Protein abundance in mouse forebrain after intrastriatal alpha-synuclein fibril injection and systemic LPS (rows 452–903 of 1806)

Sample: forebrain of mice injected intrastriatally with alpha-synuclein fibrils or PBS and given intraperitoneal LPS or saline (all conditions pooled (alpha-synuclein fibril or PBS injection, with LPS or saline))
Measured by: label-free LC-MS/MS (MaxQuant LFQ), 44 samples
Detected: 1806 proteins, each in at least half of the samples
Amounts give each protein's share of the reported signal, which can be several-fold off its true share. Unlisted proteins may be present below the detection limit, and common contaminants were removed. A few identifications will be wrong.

gene name	description	abundance (ppm)
Hadha	Trifunctional enzyme subunit alpha, mitochondrial	220
Idh1	Isocitrate dehydrogenase [NADP] cytoplasmic	220
Epn1	Epsin-1	220
Skp1	S-phase kinase-associated protein 1	210
Sgip1	SH3-containing GRB2-like protein 3-interacting protein 1	210
Atp2b4	Plasma membrane calcium-transporting ATPase 4	210
Ola1	Obg-like ATPase 1	210
Acot13	Acyl-coenzyme A thioesterase 13	210
Ube2v2	Ubiquitin-conjugating enzyme E2 variant 2	210
Necap1	Adaptin ear-binding coat-associated protein 1	210
Akr1b1	Aldo-keto reductase family 1 member B1	210
Rab11b	Ras-related protein Rab-11B	210
Atox1	Copper transport protein ATOX1	210
Arpc5l	Actin-related protein 2/3 complex subunit 5-like protein	210
Pip5k1c	Phosphatidylinositol 4-phosphate 5-kinase type-1 gamma	210
Ctnna2	Catenin alpha-2	210
Sv2b	Synaptic vesicle glycoprotein 2B	210
Impa1	Inositol monophosphatase 1	210
Dmxl2	DmX-like protein 2	210
Uqcrfs1	Cytochrome b-c1 complex subunit Rieske, mitochondrial	210
Epb41l2	Epb4.1l2 protein	200
Pdhx	Pyruvate dehydrogenase protein X component, mitochondrial	200
Cpne6	Copine-6	200
Anp32a	Acidic leucine-rich nuclear phosphoprotein 32 family member A	200
Cyrib	CYFIP-related Rac1 interactor B	200
Rab6b	Ras-related protein Rab-6B	200
Kif5c	Kinesin heavy chain isoform 5C	200
Mtco2	Cytochrome c oxidase subunit 2	200
Ap1b1	AP-1 complex subunit beta-1	200
Ncl	Nucleolin	200
Auh	Methylglutaconyl-CoA hydratase, mitochondrial	200
Hagh	Hydroxyacylglutathione hydrolase, mitochondrial	200
Rida	2-iminobutanoate/2-iminopropanoate deaminase	200
Hebp1	Heme-binding protein 1	190
Arpc3	Actin-related protein 2/3 complex subunit 3	190
Dnm3	Dynamin-3	190
Ctnnb1	Catenin beta-1	190
Tppp3	Tubulin polymerization-promoting protein family member 3	190
Gnaq	Guanine nucleotide-binding protein G(q) subunit alpha	190
Mapre2	Microtubule-associated protein RP/EB family member 2	190
Purb	Transcriptional regulator protein Pur-beta	190
Rab3c	Ras-related protein Rab-3C	190
Pfkl	ATP-dependent 6-phosphofructokinase, liver type	190
Atp5mf	ATP synthase F(0) complex subunit f, mitochondrial	190
Hsd17b10	3-hydroxyacyl-CoA dehydrogenase type-2	190
Canx	Calnexin	190
Napa	Alpha-soluble NSF attachment protein	190
Gnai1	Guanine nucleotide-binding protein G(i) subunit alpha-1	190
Alcam	CD166 antigen	180
Ehd3	EH domain-containing protein 3	180
Ptma	Prothymosin alpha	180
Gpm6b	Neuronal membrane glycoprotein M6-b	180
Map1lc3a	Microtubule-associated protein 1 light chain 3 alpha	180
Hprt1	Hypoxanthine-guanine phosphoribosyltransferase	180
Txn	Thioredoxin	180
Kif21a	Kinesin-like protein KIF21A	180
Hras	GTPase HRas	180
Dbnl	Drebrin-like protein	180
Esd	S-formylglutathione hydrolase	180
Psap	Prosaposin	180
L1cam	Neural cell adhesion molecule L1	170
Pip4k2b	Phosphatidylinositol 5-phosphate 4-kinase type-2 beta	170
Dmtn	Dematin	170
Acaa2	3-ketoacyl-CoA thiolase, mitochondrial	170
Ndufs1	NADH-ubiquinone oxidoreductase 75 kDa subunit, mitochondrial	170
Srr	Serine racemase	170
Nipsnap1	Protein NipSnap homolog 1	170
Rhob	Rho-related GTP-binding protein RhoB	170
Rap1b	Ras-related protein Rap-1b	170
Idh2	Isocitrate dehydrogenase [NADP], mitochondrial	170
Aldh6a1	Methylmalonate-semialdehyde/malonate-semialdehyde dehydrogenase [acylating], mitochondrial	170
Cstb	Cystatin-B	170
Ppp1r9b	Neurabin-2	170
Dynlrb1	Dynein light chain roadblock-type 1	170
Gnai2	Guanine nucleotide-binding protein G(i) subunit alpha-2	160
Matr3	Matrin-3	160
Bsg	Basigin	160
Bdh1	D-beta-hydroxybutyrate dehydrogenase, mitochondrial	160
Ppp2ca	Serine/threonine-protein phosphatase 2A catalytic subunit alpha isoform	160
Txnl1	Thioredoxin-like protein 1	160
Rufy3	Protein RUFY3	160
Tln2	Talin-2	160
Ddx39b/Ddx39a	Spliceosome RNA helicase Ddx39b	160
Gad2	Glutamate decarboxylase 2	160
Atp5if1	ATPase inhibitor, mitochondrial	160
Fabp7	Fatty acid-binding protein, brain	160
Glod4	Glyoxalase domain-containing protein 4	160
Slc4a4	Electrogenic sodium bicarbonate cotransporter 1	160
Aars1	Alanine--tRNA ligase, cytoplasmic	160
Cox6a1	Cytochrome c oxidase subunit 6A1, mitochondrial	160
Vapb	Vesicle-associated membrane protein-associated protein B	160
S100b	Protein S100-B	160
Atp5pb	ATP synthase peripheral stalk subunit b, mitochondrial	160
Hnrnpc	Heterogeneous nuclear ribonucleoproteins C1/C2	160
Gng2	Guanine nucleotide-binding protein G(I)/G(S)/G(O) subunit gamma-2	150
Spr	Sepiapterin reductase	150
Myh9	Myosin-9	150
Ctsd	Cathepsin D	150
Cox6b1	Cytochrome c oxidase subunit 6B1	150
Rpl7	Large ribosomal subunit protein uL30	150
Eef1b	Elongation factor 1-beta	150
Ptms	Parathymosin	150
Hnrnpl	Heterogeneous nuclear ribonucleoprotein L	150
Eef1d	Elongation factor 1-delta	150
Rps20	Small ribosomal subunit protein uS10	150
Dlg2	Disks large homolog 2	150
Ppp1ca	Serine/threonine-protein phosphatase PP1-alpha catalytic subunit	150
Gpd1l	Glycerol-3-phosphate dehydrogenase 1-like protein	150
Atcay	Caytaxin	150
Atp2b3	Calcium-transporting ATPase	150
Rps3a	Small ribosomal subunit protein eS1	150
Mt3	Metallothionein-3	150
Letm1	Mitochondrial proton/calcium exchanger protein	150
Cacna2d1	Voltage-dependent calcium channel subunit alpha-2/delta-1	150
Septin9	Septin-9	150
Gng3	Guanine nucleotide-binding protein G(I)/G(S)/G(O) subunit gamma-3	150
Cops4	COP9 signalosome complex subunit 4	150
Cdc42	Cell division control protein 42 homolog	150
Rock2	Rho-associated protein kinase 2	150
Tceal5	Transcription elongation factor A protein-like 5	150
Eif4a2	Eukaryotic initiation factor 4A-II	150
Hyou1	Hypoxia up-regulated protein 1	150
Ranbp1	Ran-specific GTPase-activating protein	150
Rpl6	Large ribosomal subunit protein eL6	150
Ptges3	Prostaglandin E synthase 3	150
Ogdhl	2-oxoglutarate dehydrogenase-like, mitochondrial	150
Dync1i1	Cytoplasmic dynein 1 intermediate chain 1	150
Lap3	Cytosol aminopeptidase	150
Tom1l2	TOM1-like protein 2	150
Prps1	Ribose-phosphate pyrophosphokinase 1	140
Reep5	Receptor expression-enhancing protein 5	140
Wdr7	WD repeat-containing protein 7	140
Nap1l1	Nucleosome assembly protein 1-like 1	140
Kgd4	Alpha-ketoglutarate dehydrogenase component 4	140
Npm1	Nucleophosmin	140
Cd47	Leukocyte surface antigen CD47	140
Bpnt1	3'(2'),5'-bisphosphate nucleotidase 1	140
Uqcrb	Cytochrome b-c1 complex subunit 7	140
Psma6	Proteasome subunit alpha type-6	140
Pgrmc1	Membrane-associated progesterone receptor component 1	140
Dusp3	Dual specificity protein phosphatase 3	140
Slc25a22	Mitochondrial glutamate carrier 1	140
Sars1	Serine--tRNA ligase, cytoplasmic	140
Pdia6	Protein disulfide-isomerase A6	140
Cisd1	CDGSH iron-sulfur domain-containing protein 1	140
Cox5b	Cytochrome c oxidase subunit 5B, mitochondrial	140
Cst3	Cystatin-C	140
Khsrp	Far upstream element-binding protein 2	140
Rps3	Small ribosomal subunit protein uS3	140
Nme1	Nucleoside diphosphate kinase A	140
Rpl13	Large ribosomal subunit protein eL13	140
Prkacb	cAMP-dependent protein kinase catalytic subunit beta	130
Vapa	Vesicle-associated membrane protein-associated protein A	130
Psma2	Proteasome subunit alpha type-2	130
Pdcd6ip	Programmed cell death 6-interacting protein	130
Slc32a1	Vesicular inhibitory amino acid transporter	130
Prkar2a	cAMP-dependent protein kinase type II-alpha regulatory subunit	130
Cndp2	Cytosolic non-specific dipeptidase	130
Rps8	Small ribosomal subunit protein eS8	130
Cfl2	Cofilin-2	130
Abi1	Abl interactor 1	130
Glrx	Glutaredoxin-1	130
Rpl4	Large ribosomal subunit protein uL4	130
Pafah1b1	Platelet-activating factor acetylhydrolase IB subunit beta	130
Srsf3	Serine/arginine-rich splicing factor 3	130
Syngr3	Synaptogyrin-3	130
Rplp1	Large ribosomal subunit protein P1	130
Dlg1	Discs large MAGUK scaffold protein 1	130
Lmna	Prelamin-A/C	130
Dlg3	Disks large homolog 3	130
Pde1b	Dual specificity calcium/calmodulin-dependent 3',5'-cyclic nucleotide phosphodiesterase 1B	130
Cyc1	Cytochrome c1, heme protein, mitochondrial	120
Rps12	Small ribosomal subunit protein eS12	120
Gsta4	Glutathione S-transferase A4	120
Ppme1	Protein phosphatase methylesterase 1	120
Trim2	Tripartite motif-containing protein 2	120
Ndufv1	NADH dehydrogenase [ubiquinone] flavoprotein 1, mitochondrial	120
Rpl27	Large ribosomal subunit protein eL27	120
Vcan	Versican core protein	120
Serpina1c	Alpha-1-antitrypsin 1-3	120
H1-3	Histone H1.3	120
Camk2d	Calcium/calmodulin-dependent protein kinase type II subunit delta	120
Pclo	Protein piccolo	120
Atic	Bifunctional purine biosynthesis protein ATIC	120
Ndufa8	NADH dehydrogenase [ubiquinone] 1 alpha subcomplex subunit 8	120
Eif4b	Eukaryotic translation initiation factor 4B	120
Atp5pf	ATP synthase peripheral stalk subunit F6, mitochondrial	120
Tollip	Toll-interacting protein	120
Rpl18	Large ribosomal subunit protein eL18	120
Psmc4	26S proteasome regulatory subunit 6B	120
Vim	Vimentin	120
Kiaa0513	Uncharacterized protein KIAA0513	120
Stx12	Syntaxin-12	120
Pacs1	Phosphofurin acidic cluster sorting protein 1	120
Pgp	Glycerol-3-phosphate phosphatase	120
Tardbp	TAR DNA-binding protein 43	120
Hadhb	Trifunctional enzyme subunit beta, mitochondrial	120
Itpa	Inosine triphosphate pyrophosphatase	110
Psmd2	26S proteasome non-ATPase regulatory subunit 2	110
Hnrnpm	Heterogeneous nuclear ribonucleoprotein M	110
Psmb1	Proteasome subunit beta type-1	110
Ppm1e	Protein phosphatase 1E	110
Ctbp1	C-terminal-binding protein 1	110
Rpl5	Large ribosomal subunit protein uL18	110
Dlg4	Disks large homolog 4	110
Ddx5	Probable ATP-dependent RNA helicase DDX5	110
Gnb5	Guanine nucleotide-binding protein subunit beta-5	110
Lgalsl	Galectin-related protein	110
Myl12b	Myosin regulatory light chain 12B	110
Syngap1	Ras/Rap GTPase-activating protein SynGAP	110
Rab1b	Ras-related protein Rab-1B	110
H1-0	Histone H1.0	110
Abi2	Abl interactor 2	110
Msn	Moesin	110
Acat2	Acetyl-CoA acetyltransferase, cytosolic	110
Macf1	Microtubule-actin cross-linking factor 1, isoforms 1/2/3/4	110
Hdhd2	Haloacid dehalogenase-like hydrolase domain-containing protein 2	110
Rpl7a	Large ribosomal subunit protein eL8	110
Snx12	Sorting nexin-12	110
Ndufs6	NADH dehydrogenase [ubiquinone] iron-sulfur protein 6, mitochondrial	110
Ak4	Adenylate kinase 4, mitochondrial	100
Mapre1	Microtubule-associated protein RP/EB family member 1	100
Arpc5	Actin-related protein 2/3 complex subunit 5	100
Ank3	Ankyrin 3, epithelial	100
Omp	Olfactory marker protein	100
Snrpd3	Small nuclear ribonucleoprotein Sm D3	100
Pgls	6-phosphogluconolactonase	100
Cadm1	Cell adhesion molecule 1	100
Rala	Ras-related protein Ral-A	100
Ugp2	UTP--glucose-1-phosphate uridylyltransferase	100
Coro1b	Coronin-1B	100
Nap1l4	Nucleosome assembly protein 1-like 4	100
Phb1	Prohibitin 1	100
Anxa7	Annexin A7	100
Rpl12	Large ribosomal subunit protein uL11	100
Nckap1	Nck-associated protein 1	100
Atp5mg	ATP synthase F(0) complex subunit g, mitochondrial	100
Ppp1cb	Serine/threonine-protein phosphatase PP1-beta catalytic subunit	100
Tpm3-rs7	Tropomyosin 3, related sequence 7	100
Caskin1	Caskin-1	100
Elob	Elongin-B	100
Nt5c	5'(3')-deoxyribonucleotidase, cytosolic type	99
Arhgap32	Rho GTPase-activating protein 32	99
Gng12	Guanine nucleotide-binding protein G(I)/G(S)/G(O) subunit gamma-12	99
Fus	RNA-binding protein FUS	98
Cops2	COP9 signalosome complex subunit 2	98
Adh5	Alcohol dehydrogenase class-3	98
Eci1	Enoyl-CoA delta isomerase 1, mitochondrial	98
Grhpr	Glyoxylate reductase/hydroxypyruvate reductase	98
Mapk3	Mitogen-activated protein kinase 3	97
Add3	Gamma-adducin	97
Rgs7	Regulator of G-protein signaling 7	96
G3bp2	Ras GTPase-activating protein-binding protein 2	96
Ncam2	Neural cell adhesion molecule 2	96
Ppp3cb	Serine/threonine-protein phosphatase 2B catalytic subunit beta isoform	96
Tomm70	Mitochondrial import receptor subunit TOM70	95
Omg	Oligodendrocyte-myelin glycoprotein	95
Nceh1	Neutral cholesterol ester hydrolase 1	94
Nudt3		94
Gng7	Guanine nucleotide-binding protein G(I)/G(S)/G(O) subunit gamma-7	94
Bcas1	Breast carcinoma-amplified sequence 1 homolog	94
Ndufa4	Cytochrome c oxidase subunit NDUFA4	93
Mink1	Misshapen-like kinase 1	93
Homer1	Homer protein homolog 1	93
Rps19	Small ribosomal subunit protein eS19	93
Rab5a	Ras-related protein Rab-5A	93
Flot1	Flotillin-1	93
Git1	ARF GTPase-activating protein GIT1	93
Ptk2b	Protein-tyrosine kinase 2-beta	92
Nebl	LIM zinc-binding domain-containing Nebulette	92
Septin2	Septin-2	92
Rpl14	Large ribosomal subunit protein eL14	92
Sarnp	SAP domain-containing ribonucleoprotein	91
Cacybp	Calcyclin-binding protein	91
Hadh	Hydroxyacyl-coenzyme A dehydrogenase, mitochondrial	91
Sfxn3	Sideroflexin-3	91
Hdgf	Hepatoma-derived growth factor	91
Vat1l	Synaptic vesicle membrane protein VAT-1 homolog-like	90
Cdh13	Cadherin-13	90
Ube2l3	Ubiquitin-conjugating enzyme E2 L3	90
Sumo2	Small ubiquitin-related modifier 2	90
Clasp2	CLIP-associating protein 2	90
Oat	Ornithine aminotransferase, mitochondrial	90
Clip2	CAP-Gly domain-containing linker protein 2	90
Slc8a1	Sodium/calcium exchanger 1	90
Dpp6	A-type potassium channel modulatory protein DPP6	87
Sirt2	NAD-dependent protein deacetylase sirtuin-2	87
Gsk3b	Glycogen synthase kinase-3 beta	86
Vat1	Synaptic vesicle membrane protein VAT-1 homolog	86
Acyp1	Acylphosphatase-1	86
Glrx3	Glutaredoxin-3	86
Scg2	Secretogranin-2	86
Hpcal4	Hippocalcin-like protein 4	86
Kif2a	Kinesin-like protein KIF2A	86
Cdv3	Protein CDV3	85
Erh	Enhancer of rudimentary homolog	85
Ppfia3	Liprin-alpha-3	85
Prkaca	cAMP-dependent protein kinase catalytic subunit alpha	85
Cdk5	Cyclin-dependent kinase 5	85
Eprs1	Bifunctional glutamate/proline--tRNA ligase	85
Pgm2l1	Glucose 1,6-bisphosphate synthase	85
Atp6v0c	V-type proton ATPase 16 kDa proteolipid subunit c	85
Plcl2	Inactive phospholipase C-like protein 2	84
Uchl3/Uchl4	Ubiquitin carboxyl-terminal hydrolase isozyme L3	84
Lonp1	Lon protease homolog, mitochondrial	84
Cdc37	Hsp90 co-chaperone Cdc37	83
Rnpep	Aminopeptidase B	83
Mog	Myelin-oligodendrocyte glycoprotein	83
Psmc5	26S proteasome regulatory subunit 8	83
Kcnab2	Voltage-gated potassium channel subunit beta-2	82
Psmd11	26S proteasome non-ATPase regulatory subunit 11	82
Syncrip	Heterogeneous nuclear ribonucleoprotein Q	82
Pspc1	Paraspeckle component 1	82
Pcdh1	Protocadherin 1	82
Ppp1r2	Protein phosphatase inhibitor 2	82
Ptpa	Serine/threonine-protein phosphatase 2A activator	82
Ndufa5	NADH dehydrogenase [ubiquinone] 1 alpha subcomplex subunit 5	82
Map2k4	Dual specificity mitogen-activated protein kinase kinase 4	81
Pzp	Pregnancy zone protein	81
Hibadh	3-hydroxyisobutyrate dehydrogenase, mitochondrial	81
Immt	MICOS complex subunit Mic60	81
Ensa	Alpha-endosulfine	81
Psmc2	26S proteasome regulatory subunit 7	81
Ddx1	ATP-dependent RNA helicase DDX1	81
Guk1	Guanylate kinase	80
Twf2	Twinfilin-2	80
Prkce	Protein kinase C epsilon type	80
Uqcrh	Cytochrome b-c1 complex subunit 6, mitochondrial	79
Gpr158	Metabotropic glycine receptor	79
Prps1l1	ribose-phosphate diphosphokinase	79
Prkar1a	cAMP-dependent protein kinase type I-alpha regulatory subunit	79
Ppp2r2a	Serine/threonine-protein phosphatase 2A 55 kDa regulatory subunit B alpha isoform	79
Psmb6	Proteasome subunit beta type-6	79
Klc1	Kinesin light chain 1	79
Mal2	Protein MAL2	78
Brk1	Protein BRICK1	78
Naxe	NAD(P)H-hydrate epimerase	78
Wars1	Tryptophan--tRNA ligase, cytoplasmic	78
Chmp4b	Charged multivesicular body protein 4b	78
Ahcy	Adenosylhomocysteinase	77
Atp6v1g1	V-type proton ATPase subunit G 1	77
Nipsnap2	Protein NipSnap homolog 2	77
Nudc	Nuclear migration protein nudC	77
Psmd7	26S proteasome non-ATPase regulatory subunit 7	77
Pgd	6-phosphogluconate dehydrogenase, decarboxylating	77
Ap3b2	AP-3 complex subunit beta-2	77
Gmps	GMP synthase [glutamine-hydrolyzing]	77
Ppp5c	Serine/threonine-protein phosphatase 5	77
Vps35	Vacuolar protein sorting-associated protein 35	77
Actr1a	Alpha-centractin	76
Dnaja1	DnaJ homolog subfamily A member 1	76
Acsl6	Long-chain-fatty-acid--CoA ligase 6	76
C2cd2l	Phospholipid transfer protein C2CD2L	76
Phb2	Prohibitin-2	75
Atl1	Atlastin-1	75
Hapln1	Hyaluronan and proteoglycan link protein 1	75
Cdh2	Cadherin-2	75
Slc17a7	Vesicular glutamate transporter 1	75
Ndufv2	NADH dehydrogenase [ubiquinone] flavoprotein 2, mitochondrial	74
Psip1	PC4 and SFRS1-interacting protein	74
Myo18a	Unconventional myosin-XVIIIa	74
Cspg5	Chondroitin sulfate proteoglycan 5	74
Naca	Nascent polypeptide-associated complex subunit alpha	74
Phpt1	14 kDa phosphohistidine phosphatase	73
Psmc3	26S proteasome regulatory subunit 6A	73
Smap1	Stromal membrane-associated protein 1	73
Timm13	Mitochondrial import inner membrane translocase subunit Tim13	73
Rps7	Small ribosomal subunit protein eS7	73
Gpd1	Glycerol-3-phosphate dehydrogenase [NAD(+)], cytoplasmic	73
Gstm5	Glutathione S-transferase Mu 5	73
Fkbp2	Peptidyl-prolyl cis-trans isomerase FKBP2	73
Erp29	Endoplasmic reticulum resident protein 29	73
Itpka	Inositol-trisphosphate 3-kinase A	72
Impact	Protein IMPACT	72
Apoa1	Apolipoprotein A-I	72
Kctd12	BTB/POZ domain-containing protein KCTD12	72
Hspa2	Heat shock-related 70 kDa protein 2	72
Dnajc5	DnaJ homolog subfamily C member 5	71
Hnrnpab	Heterogeneous nuclear ribonucleoprotein A/B	71
Sdhb	Succinate dehydrogenase [ubiquinone] iron-sulfur subunit, mitochondrial	71
Clu	Clusterin	71
Ube2o	(E3-independent) E2 ubiquitin-conjugating enzyme UBE2O	71
Camk2g	Calcium/calmodulin-dependent protein kinase type II subunit gamma	71
Rplp0	Large ribosomal subunit protein uL10	71
Csnk2a1	Casein kinase II subunit alpha	71
Eloc	Elongin-C	70
Tceal3	Transcription elongation factor A protein-like 3	70
Aldh7a1	Alpha-aminoadipic semialdehyde dehydrogenase	70
Hist1h2ap/Hist1h2ao/Hist1h2an/…	Histone H2A type 1-P	70
Rtcb	RNA-splicing ligase RtcB homolog	69
Aldh1a1	Aldehyde dehydrogenase 1A1	69
Ppm1a	Protein phosphatase 1A	69
Tpd52l2	Tumor protein D54	69
Gad1	Glutamate decarboxylase 1	69
Phactr1	Phosphatase and actin regulator 1	69
Ttyh1	Protein tweety homolog 1	69
Vcl	Vinculin	68
Rpl11	Large ribosomal subunit protein uL5	67
Cpe	Carboxypeptidase E	67
App	Amyloid-beta precursor protein	67
Thop1	Thimet oligopeptidase	67
Gnaz	Guanine nucleotide-binding protein G(z) subunit alpha	67
Syt2	Synaptotagmin-2	67
Phyhipl	Phytanoyl-CoA hydroxylase-interacting protein-like	66
Pde2a	cGMP-dependent 3',5'-cyclic phosphodiesterase	66
Psmc6	26S proteasome regulatory subunit 10B	66
Aqp4	Aquaporin-4	66
Vgf	Neurosecretory protein VGF	66
Ablim2	Actin-binding LIM protein 2	66
Syn3	Synapsin-3	66
Dnaja2	DnaJ homolog subfamily A member 2	66
Hnrnpa0	Heterogeneous nuclear ribonucleoprotein A0	65
Ctnnd2	Catenin delta-2	65
Pak2	Serine/threonine-protein kinase PAK 2	65
Kbtbd11	Kelch repeat and BTB domain-containing protein 11	65
Eea1	Early endosome antigen 1	64
Ndufa9	NADH dehydrogenase [ubiquinone] 1 alpha subcomplex subunit 9, mitochondrial	64
Ubqln2	Ubiquilin-2	64
Twf1	Twinfilin-1	64
Rpn1	Dolichyl-diphosphooligosaccharide--protein glycosyltransferase subunit 1	64
Snrpn/Snrpb	Small nuclear ribonucleoprotein-associated protein N	64
Grb2	Growth factor receptor-bound protein 2	64
Ivd	Isovaleryl-CoA dehydrogenase, mitochondrial	64
Rbmxl1	RNA binding motif protein, X-linked-like-1	64
Serbp1	SERPINE1 mRNA-binding protein 1	64
Rad23b	UV excision repair protein RAD23 homolog B	63
Pcp4l1	Purkinje cell protein 4-like protein 1	63
Mthfd1	C-1-tetrahydrofolate synthase, cytoplasmic	63
Rps4x	Small ribosomal subunit protein eS4	63
Plpbp	Pyridoxal phosphate homeostasis protein	63
Adap1	ArfGAP with dual PH domains 1	63
Tns2	Tensin-2	63
Rps11	Small ribosomal subunit protein uS17	63
Ogt	UDP-N-acetylglucosamine--peptide N-acetylglucosaminyltransferase 110 kDa subunit	63
Arhgap1	Rho GTPase-activating protein 1	62
Acadl	Long-chain specific acyl-CoA dehydrogenase, mitochondrial	62
Ppp1cc	Serine/threonine-protein phosphatase PP1-gamma catalytic subunit	62
Rpl23a	Large ribosomal subunit protein uL23	62
Fahd2a	Oxaloacetate tautomerase Fahd2a, mitochondrial	62
Rps17	Small ribosomal subunit protein eS17	62
Map1lc3b	Microtubule-associated protein 1 light chain 3 beta	62
Ttr	Transthyretin	61
Sgta	Small glutamine-rich tetratricopeptide repeat-containing protein alpha	61
Rcn2	Reticulocalbin-2	61
Ggt7	Glutathione hydrolase 7	61
Psmb2	Proteasome subunit beta type-2	61
Eps15l1	Epidermal growth factor receptor substrate 15-like 1	61
Ubxn6	UBX domain-containing protein 6	61
Dnpep	Aspartyl aminopeptidase	60
Srsf2	Serine/arginine-rich splicing factor 2	60
Ndufa6	NADH dehydrogenase [ubiquinone] 1 alpha subcomplex subunit 6	60
Cttnbp2	Cortactin-binding protein 2	60